## TSN, Translin in Chlorocebus sabaeus

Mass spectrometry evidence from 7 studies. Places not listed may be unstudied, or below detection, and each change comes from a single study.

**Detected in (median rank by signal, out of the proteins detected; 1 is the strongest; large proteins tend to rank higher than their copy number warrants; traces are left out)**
Vero E6 cells | #530 of 5100 (2 studies, 320 to 740)
Vero E6 cells (Chlorocebus sabaeus with Severe acute respiratory syndrome coronavirus 2) | #440 of 2900 (6 studies, 290 to 900)
COS-7 cells | #1300 of 7900 (1 study)